== Equus caballus STAM – Signal transducing adaptor molecule ==

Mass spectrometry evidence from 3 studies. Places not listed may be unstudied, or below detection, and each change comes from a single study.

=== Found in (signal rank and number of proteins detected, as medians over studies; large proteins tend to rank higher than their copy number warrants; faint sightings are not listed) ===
  myofibroblasts; no. 570 of 3200 (1 study)
  superficial digital flexor tendon; no. 2400 of 4600 (1 study)
  deep digital flexor tendon; no. 2500 of 3900 (1 study)
  common digital extensor tendon; no. 2500 of 3800 (1 study)
  right atrium; no. 3300 of 4800 (1 study)